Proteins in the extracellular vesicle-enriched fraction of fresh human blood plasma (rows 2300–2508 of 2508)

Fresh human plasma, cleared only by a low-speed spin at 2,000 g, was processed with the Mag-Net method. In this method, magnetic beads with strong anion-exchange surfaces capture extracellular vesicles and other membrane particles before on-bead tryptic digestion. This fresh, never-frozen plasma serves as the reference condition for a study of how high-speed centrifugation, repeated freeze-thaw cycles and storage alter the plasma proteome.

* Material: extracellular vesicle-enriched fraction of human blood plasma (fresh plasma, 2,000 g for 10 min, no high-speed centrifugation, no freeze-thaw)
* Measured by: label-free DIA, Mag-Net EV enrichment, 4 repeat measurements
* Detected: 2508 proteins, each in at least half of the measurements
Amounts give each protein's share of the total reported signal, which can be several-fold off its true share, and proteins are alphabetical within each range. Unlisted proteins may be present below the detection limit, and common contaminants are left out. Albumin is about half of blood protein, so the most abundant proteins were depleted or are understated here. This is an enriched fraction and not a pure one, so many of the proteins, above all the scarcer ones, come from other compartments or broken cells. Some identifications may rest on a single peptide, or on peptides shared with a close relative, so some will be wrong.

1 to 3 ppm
* AAK1
* ABI2
* ANKRD13A
* ANPEP
* ANXA3
* ARIH2
* ARK2N
* ARL6IP1
* ATP2B4
* ATP6V1H
* ATP9B
* ATXN2L
* B4GALT5
* BASP1
* BAZ1B
* BCHE
* BECN1
* BSDC1
* C17orf113
* C17orf75
* C7orf25
* CAB39
* CCDC6
* CCDC9B
* CD151
* CDH23
* CISD3
* COL12A1
* COL6A1
* CRYZ
* CSF1
* CTNND1
* CYP20A1
* DDX6
* DENND2C
* DGKD
* DIP2B
* DNAJC5
* DSC2
* EHBP1
* EIF2B3
* ELOVL1
* EPHX1
* FAM241A
* FKBP3
* GGCT
* GOLGA5
* GPR180
* GRB10
* HBS1L
* HEXIM2
* IGFBP6
* IGKV1-8
* IL17RB
* IL1RAP
* INPP4B
* INPP5B
* IPO11
* ITLN1
* JAGN1
* KCNA3
* KHDC4
* LAMA2
* LDAH
* LRRC8C
* LUC7L2
* MAEA
* MAP1B
* MARCKS
* MARK2
* MDM1
* METAP2
* MIA2
* MLC1
* MRPL11
* MXRA7
* MYO1F
* NFKB2
* NMT1
* OGFRL1
* OGN
* OSBPL3
* PCDH18
* PDE2A
* PLEKHO1
* PLPP6
* PPP1R18
* PPP6R2
* PRKD2
* PTBP1
* PTPRF
* PTX3
* RALGAPA2
* REPS1
* RHBDF2
* RINL
* RNF214
* RPL29
* RPS17
* RPS2
* RPS20
* SEL1L
* SMC3
* SPART
* SPDEF
* SRRT
* STX18
* SYCP1
* TBCB
* TBL2
* TCEAL3
* TECPR1
* TFAP4
* THRAP3
* TMEM164
* TMEM205
* TMEM63B
* TMPPE
* TOR1AIP1
* TPCN1
* TRAFD1
* TRPV2
* TTC1
* TTC7B
* TUBGCP6
* UBE2E3
* UBXN1
* UQCR10
* USP31
* VBP1
* ZFPM1
* ZNF440/ZNF439

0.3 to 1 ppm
* AARSD1
* ACSF3
* ADAMTS8
* ADD2
* ARHGAP10
* ARHGAP30
* ASCC3
* ATP5IF1
* ATXN2
* CCDC88A
* CDKN1A
* CLEC16A
* COG1
* CTNNB1
* CYBB
* DICER1
* DNAJC1
* EHHADH
* EMC8
* FAM89B
* FNTA
* GRIP1
* HECTD1
* HMMR/ORC3
* HSPG2
* IGBP1
* IGKV2-28/IGKV2D-28
* INPP5F
* ITGAV
* LPCAT1
* MARCKSL1
* MCTP1
* MUC16
* NBR1
* NFKBIB
* OGFR
* PAG1
* PCYT2
* PFDN6
* PPP1R21
* REEP3
* RPL7
* SEMG1
* SERBP1
* SF3B1
* SLC12A2
* SLC29A1
* SLCO3A1
* SMG8
* TAOK2
* TBC1D22A
* TEX2
* TJAP1
* TSC2
* U2AF1
* UCKL1
* UMAD1
* WBP1L
* WDR81
* XRCC5
* ZNF598

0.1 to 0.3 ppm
* CLN6
* CNOT10
* EVL
* GOLPH3
* GPN1
* LRRC71
* OSBPL11
* PPM1B
* PSEN2
* RILP
* SPRYD7
* TNPO2
* WASHC5
* YBX1

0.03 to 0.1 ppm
* ALG9
* CRNN